# eif2b3, Translation initiation factor eIF2B subunit gamma in Danio rerio

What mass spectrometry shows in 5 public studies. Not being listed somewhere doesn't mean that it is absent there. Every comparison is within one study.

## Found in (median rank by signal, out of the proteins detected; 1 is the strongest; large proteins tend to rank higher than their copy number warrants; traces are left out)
- PAC2 cells  no. 1200 of 6400 (1 study)
- embryo  no. 1100 of 3800 (1 study)
- liver  no. 2200 of 5200 (1 study)
- larval trunk  no. 2400 of 5700 (1 study)
- atrium  no. 3200 of 5300 (1 study)
- ventricle  no. 3400 of 5000 (1 study)